# TG 12:0_18:2_20:5

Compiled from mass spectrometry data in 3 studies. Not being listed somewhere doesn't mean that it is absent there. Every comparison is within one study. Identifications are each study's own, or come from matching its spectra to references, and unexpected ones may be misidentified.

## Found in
  bone (Homo sapiens)  1 study
  adrenal gland (Mus musculus)  1 study
  brown adipose tissue (Mus musculus)  1 study
  liver (Mus musculus)  1 study